Title: Protein composition of nuclear extracts from human small cell lung cancer cells [1-221 of 5526]

Human small cell lung cancer cells were treated with SN-38, the active metabolite of irinotecan, which traps topoisomerase 1 on DNA and creates replication-associated DNA damage. Some cells also received M1774, an inhibitor of the checkpoint kinase ATR, either alone or combined with SN-38, and others were left untreated. Nuclear extracts were prepared and analysed by mass spectrometry, and this page pools all treatment conditions into one overall picture of the nuclear proteome.

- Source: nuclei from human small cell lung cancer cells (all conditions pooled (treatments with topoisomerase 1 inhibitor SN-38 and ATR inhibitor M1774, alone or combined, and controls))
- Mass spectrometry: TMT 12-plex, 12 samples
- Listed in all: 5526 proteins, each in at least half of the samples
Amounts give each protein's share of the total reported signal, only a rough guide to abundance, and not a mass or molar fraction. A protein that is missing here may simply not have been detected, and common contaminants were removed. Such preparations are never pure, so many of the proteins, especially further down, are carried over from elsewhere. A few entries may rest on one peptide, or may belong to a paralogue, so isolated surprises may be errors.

- H4C1 (Histone H4) [P62805]; 1.7%, usual location: nucleus and chromosome
- ACTG1 (Actin, cytoplasmic 2) [P63261]; 1.6%, usual location: cytoplasm and cytoskeleton
- H2BC14 (Histone H2B type 1-M) [Q99879]; 1.6%, usual location: nucleus and chromosome
- H3C1 (Histone H3.1) [P68431]; 0.79%, usual location: nucleus and chromosome
- HSPD1 (60 kDa heat shock protein, mitochondrial) [P10809]; 0.71%, usual location: mitochondrion
- PRKDC (DNA-dependent protein kinase catalytic subunit) [P78527]; 0.69%, usual location: nucleus and nucleolus
- HNRNPH1 (Heterogeneous nuclear ribonucleoprotein H) [P31943]; 0.68%, usual location: nucleus and nucleoplasm
- MAP1B (Microtubule-associated protein 1B) [P46821]; 0.67%, usual location: cytoplasm and cytoskeleton
- LMNB1 (Lamin-B1) [P20700]; 0.62%, usual location: nucleus
- HNRNPA2B1 (Heterogeneous nuclear ribonucleoproteins A2/B1) [P22626]; 0.61%, usual location: nucleus and nucleoplasm
- HSP90B1 (Endoplasmin) [P14625]; 0.59%, usual location: endoplasmic reticulum and sarcoplasmic reticulum lumen
- EEF1A1 (Elongation factor 1-alpha 1) [P68104]; 0.58%, usual location: cytoplasm and nucleus
- HNRNPU (Heterogeneous nuclear ribonucleoprotein U) [Q00839]; 0.57%, usual location: nucleus and chromosome
- H2AX (Histone H2AX) [P16104]; 0.56%, usual location: nucleus and chromosome
- H2AC18 (Histone H2A type 2-A) [Q6FI13]; 0.53%, usual location: nucleus and chromosome
- DYNC1H1 (Cytoplasmic dynein 1 heavy chain 1) [Q14204]; 0.48%, usual location: cytoplasm and cytoskeleton
- GAPDH (Glyceraldehyde-3-phosphate dehydrogenase) [P04406]; 0.47%, usual location: cytoplasm and cytosol
- SPTAN1 (Spectrin alpha chain, non-erythrocytic 1) [Q13813]; 0.44%, usual location: cytoplasm and cytoskeleton
- HNRNPK (Heterogeneous nuclear ribonucleoprotein K) [P61978]; 0.43%, usual location: cytoplasm and nucleus
- HSP90AB1 (Heat shock protein HSP 90-beta) [P08238]; 0.41%, usual location: cytoplasm and melanosome
- MYH9 (Myosin-9) [P35579]; 0.41%, usual location: cytoplasm and cytoskeleton
- PARP1 (Poly [ADP-ribose] polymerase 1) [P09874]; 0.39%, usual location: chromosome and nucleus
- DHX9 (ATP-dependent RNA helicase A) [Q08211]; 0.38%, usual location: nucleus and nucleoplasm
- TUBA1C (Tubulin alpha-1C chain) [Q9BQE3]; 0.38%, usual location: cytoplasm and cytoskeleton
- SFPQ (Splicing factor, proline- and glutamine-rich) [P23246]; 0.36%, usual location: nucleus and cytoplasm
- SPTBN1 (Spectrin beta chain, non-erythrocytic 1) [Q01082]; 0.36%, usual location: cytoplasm and cytoskeleton
- NUMA1 (Nuclear mitotic apparatus protein 1) [Q14980]; 0.35%, usual location: nucleus and nucleoplasm
- NONO (Non-POU domain-containing octamer-binding protein) [Q15233]; 0.35%, usual location: nucleus and nucleolus
- H1-5 (Histone H1.5) [P16401]; 0.35%, usual location: nucleus and chromosome
- NCL (Nucleolin) [P19338]; 0.33%, usual location: nucleus and nucleolus
- TUBB4B (Tubulin beta-4B chain) [P68371]; 0.32%, usual location: cytoplasm and cytoskeleton
- HSPA8 (Heat shock cognate 71 kDa protein) [P11142]; 0.32%, usual location: cytoplasm and melanosome
- HNRNPM (Heterogeneous nuclear ribonucleoprotein M) [P52272]; 0.32%, usual location: nucleus and nucleolus
- HNRNPA1 (Heterogeneous nuclear ribonucleoprotein A1) [P09651]; 0.31%, usual location: nucleus and cytoplasm
- HNRNPUL2 (Heterogeneous nuclear ribonucleoprotein U-like protein 2) [Q1KMD3]; 0.31%, usual location: nucleus
- HNRNPD (Heterogeneous nuclear ribonucleoprotein D0) [Q14103]; 0.29%, usual location: nucleus and cytoplasm
- ILF2 (Interleukin enhancer-binding factor 2) [Q12905]; 0.28%, usual location: nucleus and nucleolus
- HNRNPF (Heterogeneous nuclear ribonucleoprotein F) [P52597]; 0.28%, usual location: nucleus and nucleoplasm
- EZR (Ezrin) [P15311]; 0.28%, usual location: apical cell membrane and cell projection
- HNRNPL (Heterogeneous nuclear ribonucleoprotein L) [P14866]; 0.28%, usual location: nucleus and nucleoplasm
- CHD4 (Chromodomain-helicase-DNA-binding protein 4) [Q14839]; 0.27%, usual location: nucleus and cytoplasm
- ATP5F1B (ATP synthase F(1) complex subunit beta, mitochondrial) [P06576]; 0.27%, usual location: mitochondrion
- ACAA2 (3-ketoacyl-CoA thiolase, mitochondrial) [P42765]; 0.26%, usual location: mitochondrion
- H1-3 (Histone H1.3) [P16402]; 0.26%, usual location: nucleus and chromosome
- SMC1A (Structural maintenance of chromosomes protein 1A) [Q14683]; 0.26%, usual location: nucleus and chromosome
- HNRNPC (Heterogeneous nuclear ribonucleoproteins C1/C2) [P07910]; 0.25%, usual location: nucleus
- TPR (Nucleoprotein TPR) [P12270]; 0.25%, usual location: nucleus and nuclear pore complex
- XRCC5 (X-ray repair cross-complementing protein 5) [P13010]; 0.25%, usual location: nucleus and nucleolus
- KRT8 (Keratin, type II cytoskeletal 8) [P05787]; 0.25%, usual location: cytoplasm and nucleus
- DSP (Desmoplakin) [P15924]; 0.24%, usual location: cell junction and desmosome
- ATP5F1A (ATP synthase F(1) complex subunit alpha, mitochondrial) [P25705]; 0.24%, usual location: mitochondrion and cell membrane
- PRPF8 (Pre-mRNA-processing-splicing factor 8) [Q6P2Q9]; 0.24%, usual location: nucleus
- HNRNPH2 (Heterogeneous nuclear ribonucleoprotein H2) [P55795]; 0.24%, usual location: nucleus and nucleoplasm
- ENO1 (Alpha-enolase) [P06733]; 0.24%, usual location: cytoplasm and cell membrane
- ILF3 (Interleukin enhancer-binding factor 3) [Q12906]; 0.22%, usual location: nucleus and nucleolus
- CBX3 (Chromobox protein homolog 3) [Q13185]; 0.22%, usual location: nucleus
- PSIP1 (PC4 and SFRS1-interacting protein) [O75475]; 0.22%, usual location: nucleus
- EEF2 (Elongation factor 2) [P13639]; 0.22%, usual location: cytoplasm and nucleus
- TOP2A (DNA topoisomerase 2-alpha) [P11388]; 0.22%, usual location: cytoplasm and nucleus
- XRCC6 (X-ray repair cross-complementing protein 6) [P12956]; 0.22%, usual location: nucleus and chromosome
- HSPA5 (Endoplasmic reticulum chaperone BiP) [P11021]; 0.21%, usual location: endoplasmic reticulum and melanosome
- PPIA (Peptidyl-prolyl cis-trans isomerase A) [P62937]; 0.21%, usual location: cytoplasm and secreted
- SNRNP200 (U5 small nuclear ribonucleoprotein 200 kDa helicase) [O75643]; 0.2%, usual location: nucleus
- LRPPRC (Leucine-rich PPR motif-containing protein, mitochondrial) [P42704]; 0.2%, usual location: mitochondrion and nucleus
- MKI67 (Proliferation marker protein Ki-67) [P46013]; 0.2%, usual location: chromosome and nucleus
- MATR3 (Matrin-3) [P43243]; 0.2%, usual location: nucleus
- CLTC (Clathrin heavy chain 1) [Q00610]; 0.2%, usual location: cytoplasmic vesicle membrane and membrane
- SYNCRIP (Heterogeneous nuclear ribonucleoprotein Q) [O60506]; 0.19%, usual location: cytoplasm and microsome
- RANBP2 (E3 SUMO-protein ligase RanBP2) [P49792]; 0.19%, usual location: nucleus and nuclear pore complex
- HYOU1 (Hypoxia up-regulated protein 1) [Q9Y4L1]; 0.19%, usual location: endoplasmic reticulum
- SMC3 (Structural maintenance of chromosomes protein 3) [Q9UQE7]; 0.19%, usual location: nucleus and chromosome
- DPYSL2 (Dihydropyrimidinase-related protein 2) [Q16555]; 0.19%, usual location: cytoplasm and cytosol
- PLEC (Plectin) [Q15149]; 0.18%, usual location: cytoplasm and cytoskeleton
- HSPA9 (Stress-70 protein, mitochondrial) [P38646]; 0.18%, usual location: mitochondrion and nucleus
- VCP (Transitional endoplasmic reticulum ATPase) [P55072]; 0.18%, usual location: cytoplasm and cytosol
- RBMX (RNA-binding motif protein, X chromosome) [P38159]; 0.18%, usual location: nucleus
- CKAP5 (Cytoskeleton-associated protein 5) [Q14008]; 0.18%, usual location: cytoplasm and cytoskeleton
- SUPT16H (FACT complex subunit SPT16) [Q9Y5B9]; 0.17%, usual location: nucleus and chromosome
- YWHAZ (14-3-3 protein zeta/delta) [P63104]; 0.17%, usual location: cytoplasm and melanosome
- HNRNPDL (Heterogeneous nuclear ribonucleoprotein D-like) [O14979]; 0.17%, usual location: nucleus and cytoplasm
- TMPO (Lamina-associated polypeptide 2, isoform alpha) [P42166]; 0.17%, usual location: nucleus and chromosome
- PKM (Pyruvate kinase PKM) [P14618]; 0.17%, usual location: cytoplasm and nucleus
- CALR (Calreticulin) [P27797]; 0.17%, usual location: endoplasmic reticulum and cytoplasm
- H2AZ2 (Histone H2A.V) [Q71UI9]; 0.16%, usual location: nucleus and chromosome
- HMGB2 (High mobility group protein B2) [P26583]; 0.16%, usual location: nucleus and chromosome
- LMNB2 (Lamin-B2) [Q03252]; 0.16%, usual location: nucleus
- GTF2I (General transcription factor II-I) [P78347]; 0.16%, usual location: cytoplasm and nucleus
- KRT18 (Keratin, type I cytoskeletal 18) [P05783]; 0.16%, usual location: nucleus and cytoplasm
- HMGN2 (Non-histone chromosomal protein HMG-17) [P05204]; 0.16%, usual location: nucleus and cytoplasm
- TUBA1A (Tubulin alpha-1A chain) [Q71U36]; 0.16%, usual location: cytoplasm and cytoskeleton
- H3C15 (Histone H3.2) [Q71DI3]; 0.16%, usual location: nucleus and chromosome
- NPM1 (Nucleophosmin) [P06748]; 0.16%, usual location: nucleus and nucleolus
- HNRNPR (Heterogeneous nuclear ribonucleoprotein R) [O43390]; 0.15%, usual location: nucleus and microsome
- MYH10 (Myosin-10) [P35580]; 0.15%, usual location: cell projection and lamellipodium
- SMARCA5 (SWI/SNF-related matrix-associated actin-dependent regulator of chromatin subfamily A member 5) [O60264]; 0.15%, usual location: nucleus and chromosome
- SRSF1 (Serine/arginine-rich splicing factor 1) [Q07955]; 0.15%, usual location: cytoplasm and nucleus
- TRIM28 (Transcription intermediary factor 1-beta) [Q13263]; 0.15%, usual location: nucleus
- SMARCA4 (SWI/SNF-related matrix-associated actin-dependent regulator of chromatin subfamily A member 4) [P51532]; 0.15%, usual location: nucleus
- DDX5 (Probable ATP-dependent RNA helicase DDX5) [P17844]; 0.15%, usual location: nucleus and nucleolus
- HNRNPA3 (Heterogeneous nuclear ribonucleoprotein A3) [P51991]; 0.15%, usual location: nucleus
- KHSRP (Far upstream element-binding protein 2) [Q92945]; 0.15%, usual location: nucleus and cytoplasm
- MCM4 (DNA replication licensing factor MCM4) [P33991]; 0.15%, usual location: nucleus and chromosome
- EIF4A1 (Eukaryotic initiation factor 4A-I) [P60842]; 0.15%, usual location: cytoplasm and perinuclear region
- MSH6 (DNA mismatch repair protein Msh6) [P52701]; 0.15%, usual location: nucleus and chromosome
- SF3B1 (Splicing factor 3B subunit 1) [O75533]; 0.14%, usual location: nucleus
- CBX5 (Chromobox protein homolog 5) [P45973]; 0.14%, usual location: nucleus and chromosome
- PCNA (Proliferating cell nuclear antigen) [P12004]; 0.14%, usual location: nucleus
- SHMT2 (Serine hydroxymethyltransferase, mitochondrial) [P34897]; 0.14%, usual location: mitochondrion and cytoplasm
- VDAC2 (Non-selective voltage-gated ion channel VDAC2) [P45880]; 0.14%, usual location: mitochondrion and membrane
- EFTUD2 (116 kDa U5 small nuclear ribonucleoprotein component) [Q15029]; 0.14%, usual location: nucleus
- FUBP1 (Far upstream element-binding protein 1) [Q96AE4]; 0.14%, usual location: nucleus
- TPI1 (Triosephosphate isomerase) [P60174]; 0.14%, usual location: cytoplasm
- H2BC3 (Histone H2B type 1-B) [P33778]; 0.13%, usual location: nucleus and chromosome
- ATP2A2 (Sarcoplasmic/endoplasmic reticulum calcium ATPase 2) [P16615]; 0.13%, usual location: endoplasmic reticulum and sarcoplasmic reticulum membrane
- SMARCC2 (SWI/SNF complex subunit SMARCC2) [Q8TAQ2]; 0.13%, usual location: nucleus
- YWHAE (14-3-3 protein epsilon) [P62258]; 0.13%, usual location: nucleus and cytoplasm
- SMCHD1 (Structural maintenance of chromosomes flexible hinge domain-containing protein 1) [A6NHR9]; 0.13%, usual location: chromosome
- MSH2 (DNA mismatch repair protein Msh2) [P43246]; 0.13%, usual location: nucleus and chromosome
- MACROH2A1 (Core histone macro-H2A.1) [O75367]; 0.13%, usual location: nucleus and chromosome
- MCM3 (DNA replication licensing factor MCM3) [P25205]; 0.12%, usual location: nucleus and chromosome
- TUFM (Elongation factor Tu, mitochondrial) [P49411]; 0.12%, usual location: mitochondrion
- SMC2 (Structural maintenance of chromosomes protein 2) [O95347]; 0.12%, usual location: nucleus and cytoplasm
- SF3B2 (Splicing factor 3B subunit 2) [Q13435]; 0.12%, usual location: nucleus
- PGK1 (Phosphoglycerate kinase 1) [P00558]; 0.12%, usual location: cytoplasm and cytosol
- TARDBP (TAR DNA-binding protein 43) [Q13148]; 0.12%, usual location: nucleus and cytoplasm
- BAZ1B (Tyrosine-protein kinase BAZ1B) [Q9UIG0]; 0.12%, usual location: nucleus
- NUP210 (Nuclear pore membrane glycoprotein 210) [Q8TEM1]; 0.12%, usual location: nucleus and nuclear pore complex
- ALCAM (CD166 antigen) [Q13740]; 0.12%, usual location: cell membrane and cell projection
- TOP1 (DNA topoisomerase 1) [P11387]; 0.11%, usual location: nucleus and nucleolus
- HNRNPH3 (Heterogeneous nuclear ribonucleoprotein H3) [P31942]; 0.11%, usual location: nucleus
- DDX21 (Nucleolar RNA helicase 2) [Q9NR30]; 0.11%, usual location: nucleus and nucleolus
- ATP1A1 (Sodium/potassium-transporting ATPase subunit alpha-1) [P05023]; 0.11%, usual location: cell membrane and basolateral cell membrane
- ATAD2 (ATPase family AAA domain-containing protein 2) [Q6PL18]; 0.11%, usual location: nucleus
- FLNA (Filamin-A) [P21333]; 0.11%, usual location: cytoplasm and cell cortex
- RPN1 (Dolichyl-diphosphooligosaccharide--protein glycosyltransferase subunit 1) [P04843]; 0.11%, usual location: endoplasmic reticulum and melanosome
- CFL1 (Cofilin-1) [P23528]; 0.11%, usual location: nucleus and cytoplasm
- FUS (RNA-binding protein FUS) [P35637]; 0.11%, usual location: nucleus
- TCP1 (T-complex protein 1 subunit alpha) [P17987]; 0.11%, usual location: cytoplasm and cytosol
- SF3B3 (Splicing factor 3B subunit 3) [Q15393]; 0.11%, usual location: nucleus
- HSPA1B (Heat shock 70 kDa protein 1B) [P0DMV9]; 0.11%, usual location: cytoplasm and cytoskeleton
- HSP90AA1 (Heat shock protein HSP 90-alpha) [P07900]; 0.11%, usual location: nucleus and cytoplasm
- HMGB1 (High mobility group protein B1) [P09429]; 0.11%, usual location: nucleus and chromosome
- DNAJA1 (DnaJ homolog subfamily A member 1) [P31689]; 0.11%, usual location: membrane and cytoplasm
- RSF1 (Remodeling and spacing factor 1) [Q96T23]; 0.11%, usual location: nucleus
- RBM14 (RNA-binding protein 14) [Q96PK6]; 0.11%, usual location: nucleus and nucleolus
- CRMP1 (Dihydropyrimidinase-related protein 1) [Q14194]; 0.11%, usual location: cytoplasm and cytoskeleton
- ALDH1B1 (Aldehyde dehydrogenase X, mitochondrial) [P30837]; 0.11%, usual location: mitochondrion
- UBA1 (Ubiquitin-like modifier-activating enzyme 1) [P22314]; 0.1%, usual location: cytoplasm and mitochondrion
- DNM2 (Dynamin-2) [P50570]; 0.1%, usual location: cytoplasm and cytoskeleton
- CCT7 (T-complex protein 1 subunit eta) [Q99832]; 0.1%, usual location: cytoplasm
- SND1 (Staphylococcal nuclease domain-containing protein 1) [Q7KZF4]; 0.1%, usual location: cytoplasm and nucleus
- CAND1 (Cullin-associated NEDD8-dissociated protein 1) [Q86VP6]; 0.1%, usual location: cytoplasm and nucleus
- ZNF638 (Zinc finger protein 638) [Q14966]; 0.1%, usual location: nucleus
- DYNLL1 (Dynein light chain 1, cytoplasmic) [P63167]; 0.1%, usual location: cytoplasm and cytoskeleton
- MCM2 (DNA replication licensing factor MCM2) [P49736]; 0.1%, usual location: nucleus and chromosome
- P4HB (Protein disulfide-isomerase) [P07237]; 0.1%, usual location: endoplasmic reticulum and melanosome
- RAD50 (DNA repair protein RAD50) [Q92878]; 0.1%, usual location: nucleus and chromosome
- RCC2 (Protein RCC2) [Q9P258]; 0.1%, usual location: nucleus and nucleolus
- FLNB (Filamin-B) [O75369]; 0.1%, usual location: cytoplasm and cell cortex
- RSL1D1 (Ribosomal L1 domain-containing protein 1) [O76021]; 0.1%, usual location: nucleus and nucleolus
- PDIA6 (Protein disulfide-isomerase A6) [Q15084]; 0.1%, usual location: endoplasmic reticulum and cell membrane
- PCBP1 (Poly(rC)-binding protein 1) [Q15365]; 0.1%, usual location: nucleus and cytoplasm
- NOP58 (Nucleolar protein 58) [Q9Y2X3]; 0.099%, usual location: nucleus and nucleolus
- MCM7 (DNA replication licensing factor MCM7) [P33993]; 0.098%, usual location: nucleus and chromosome
- TOP2B (DNA topoisomerase 2-beta) [Q02880]; 0.098%, usual location: nucleus and nucleolus
- PPP2R1A (Serine/threonine-protein phosphatase 2A 65 kDa regulatory subunit A alpha isoform) [P30153]; 0.097%, usual location: cytoplasm and nucleus
- DHX15 (ATP-dependent RNA helicase DHX15) [O43143]; 0.097%, usual location: nucleus and nucleolus
- CCT2 (T-complex protein 1 subunit beta) [P78371]; 0.097%, usual location: cytoplasm
- MYBBP1A (Myb-binding protein 1A) [Q9BQG0]; 0.096%, usual location: cytoplasm and nucleus
- PDIA3 (Protein disulfide-isomerase A3) [P30101]; 0.096%, usual location: endoplasmic reticulum and melanosome
- SMC4 (Structural maintenance of chromosomes protein 4) [Q9NTJ3]; 0.095%, usual location: nucleus and cytoplasm
- DNMT1 (DNA (cytosine-5)-methyltransferase 1) [P26358]; 0.095%, usual location: nucleus
- PTBP1 (Polypyrimidine tract-binding protein 1) [P26599]; 0.095%, usual location: nucleus
- CKB (Creatine kinase B-type) [P12277]; 0.095%, usual location: cytoplasm and cytosol
- MCM6 (DNA replication licensing factor MCM6) [Q14566]; 0.095%, usual location: nucleus and chromosome
- SMARCB1 (SWI/SNF-related matrix-associated actin-dependent regulator of chromatin subfamily B member 1) [Q12824]; 0.095%, usual location: nucleus
- ADAR (Double-stranded RNA-specific adenosine deaminase) [P55265]; 0.095%, usual location: cytoplasm and nucleus
- EIF4A3 (Eukaryotic initiation factor 4A-III) [P38919]; 0.094%, usual location: nucleus and cytoplasm
- LONP1 (Lon protease homolog, mitochondrial) [P36776]; 0.094%, usual location: mitochondrion
- CCT3 (T-complex protein 1 subunit gamma) [P49368]; 0.094%, usual location: cytoplasm
- SNRNP70 (U1 small nuclear ribonucleoprotein 70 kDa) [P08621]; 0.094%, usual location: nucleus and nucleoplasm
- RUVBL2 (RuvB-like 2) [Q9Y230]; 0.093%, usual location: nucleus and nucleoplasm
- ALDOA (Fructose-bisphosphate aldolase A) [P04075]; 0.092%, usual location: cytoplasm and myofibril
- KPNB1 (Importin subunit beta-1) [Q14974]; 0.092%, usual location: cytoplasm and nucleus
- PUF60 (Poly(U)-binding-splicing factor PUF60) [Q9UHX1]; 0.091%, usual location: nucleus
- HDAC2 (Histone deacetylase 2) [Q92769]; 0.091%, usual location: nucleus and cytoplasm
- MTA1 (Metastasis-associated protein MTA1) [Q13330]; 0.089%, usual location: nucleus and cytoplasm
- TPX2 (Targeting protein for Xklp2) [Q9ULW0]; 0.089%, usual location: nucleus and cytoplasm
- DARS1 (Aspartate--tRNA ligase, cytoplasmic) [P14868]; 0.089%, usual location: cytoplasm and cytosol
- RALY (RNA-binding protein Raly) [Q9UKM9]; 0.089%, usual location: nucleus
- RIF1 (Telomere-associated protein RIF1) [Q5UIP0]; 0.088%, usual location: nucleus and chromosome
- C1QBP (Complement component 1 Q subcomponent-binding protein, mitochondrial) [Q07021]; 0.088%, usual location: mitochondrion and nucleus
- DDX39A (ATP-dependent RNA helicase DDX39A) [O00148]; 0.088%, usual location: nucleus and cytoplasm
- PRPF19 (Pre-mRNA-processing factor 19) [Q9UMS4]; 0.088%, usual location: nucleus and nucleoplasm
- DDX18 (ATP-dependent RNA helicase DDX18) [Q9NVP1]; 0.087%, usual location: nucleus and nucleolus
- MDH2 (Malate dehydrogenase, mitochondrial) [P40926]; 0.087%, usual location: mitochondrion
- STIP1 (Stress-induced-phosphoprotein 1) [P31948]; 0.087%, usual location: cytoplasm and nucleus
- KIF5B (Kinesin-1 heavy chain) [P33176]; 0.087%, usual location: cytoplasm and cytoskeleton
- NARS1 (Asparagine--tRNA ligase, cytoplasmic) [O43776]; 0.087%, usual location: cytoplasm
- PBRM1 (Protein polybromo-1) [Q86U86]; 0.086%, usual location: nucleus
- ACIN1 (Apoptotic chromatin condensation inducer in the nucleus) [Q9UKV3]; 0.086%, usual location: nucleus and nucleoplasm
- XRN2 (5'-3' exoribonuclease 2) [Q9H0D6]; 0.086%, usual location: nucleus and nucleolus
- CCT4 (T-complex protein 1 subunit delta) [P50991]; 0.086%, usual location: cytoplasm and melanosome
- DDX17 (Probable ATP-dependent RNA helicase DDX17) [Q92841]; 0.085%, usual location: nucleus and nucleolus
- CDC5L (Cell division cycle 5-like protein) [Q99459]; 0.085%, usual location: nucleus and cytoplasm
- OPA1 (Dynamin-like GTPase OPA1, mitochondrial) [O60313]; 0.085%, usual location: mitochondrion
- PPP1CB (Serine/threonine-protein phosphatase PP1-beta catalytic subunit) [P62140]; 0.085%, usual location: cytoplasm and nucleus
- TP53BP1 (TP53-binding protein 1) [Q12888]; 0.085%, usual location: nucleus and chromosome
- MYH14 (Myosin-14) [Q7Z406]; 0.085%
- STAG2 (Cohesin subunit SA-2) [Q8N3U4]; 0.085%, usual location: nucleus and chromosome
- MAPRE1 (Microtubule-associated protein RP/EB family member 1) [Q15691]; 0.085%, usual location: cytoplasm and cytoskeleton
- SF3A1 (Splicing factor 3A subunit 1) [Q15459]; 0.084%, usual location: nucleus
- PPIB (Peptidyl-prolyl cis-trans isomerase B) [P23284]; 0.083%, usual location: virion and endoplasmic reticulum
- EIF4G1 (Eukaryotic translation initiation factor 4 gamma 1) [Q04637]; 0.082%, usual location: cytoplasm and nucleus
- BCLAF1 (Bcl-2-associated transcription factor 1) [Q9NYF8]; 0.082%, usual location: cytoplasm and nucleus
- FEN1 (Flap endonuclease 1) [P39748]; 0.082%, usual location: nucleus and nucleolus
- PDIA4 (Protein disulfide-isomerase A4) [P13667]; 0.082%, usual location: endoplasmic reticulum and melanosome
- NUP205 (Nuclear pore complex protein Nup205) [Q92621]; 0.081%, usual location: nucleus and nuclear pore complex
- POLR2A (DNA-directed RNA polymerase II subunit RPB1) [P24928]; 0.081%, usual location: nucleus and cytoplasm
- RUVBL1 (RuvB-like 1) [Q9Y265]; 0.081%, usual location: nucleus and nucleoplasm
- NOP56 (Nucleolar protein 56) [O00567]; 0.081%, usual location: nucleus and nucleolus

Core histones, linker histones H1.3 and H1.5, many heterogeneous nuclear ribonucleoproteins, lamin B1 and the DNA repair proteins DNA-PKcs, PARP1 and Ku80 (XRCC5) rank near the top, as expected for chromatin-rich material. Mitochondrial proteins such as HSP60 and ATP synthase subunits, along with cytoskeletal actin, tubulin, spectrins and myosin-9, are also prominent. This points to a crude nuclear fraction that carries over some cytoplasmic and organelle material.